**scfd1 (Sec1 family domain-containing 1), Danio rerio**

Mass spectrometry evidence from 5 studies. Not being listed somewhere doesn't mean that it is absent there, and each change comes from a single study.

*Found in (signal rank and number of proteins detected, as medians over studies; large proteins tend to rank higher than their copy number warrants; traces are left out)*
PAC2 cells — #820 of 6400 (1 study)
sperm — #1500 of 4700 (1 study)
larva — #2300 of 6000 (1 study)
atrium — #2500 of 5300 (1 study)
larval trunk — #2900 of 5700 (1 study)
ventricle — #2700 of 5000 (1 study)